Title: B7Z5W1 (cDNA FLJ54854, highly similar to Junctional adhesion molecule A) in Homo sapiens

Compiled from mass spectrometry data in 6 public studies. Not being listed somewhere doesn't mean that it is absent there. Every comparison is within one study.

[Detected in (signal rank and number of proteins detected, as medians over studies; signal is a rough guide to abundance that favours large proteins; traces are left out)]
craniopharyngioma: #830 of 5300 (1 study)
breast: #1200 of 7300 (1 study)
T2 cells: #1900 of 4700 (1 study)

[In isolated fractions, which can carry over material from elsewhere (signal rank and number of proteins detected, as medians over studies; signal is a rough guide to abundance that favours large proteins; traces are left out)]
monocyte-derived macrophages, cell surface: #210 of 890 (1 study)

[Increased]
human induced pluripotent stem cells undergoing hepatogenic differentiation; day 20 of HC3X differentiation vs day 0 undifferentiated: 2.1× (n=4)

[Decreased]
surface proteins of human monocyte-derived macrophages differentiated in culture from CD14+ blood monocytes; interferon gamma (M1 polarisation) vs M-CSF-only control: 2.6× (n=2)

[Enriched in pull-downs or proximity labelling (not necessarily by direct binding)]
streptavidin pull-downs of cell-surface proximity-labelled human MEL562 melanoma cells; TLR7 probe vs IgG control: 29× (n=3)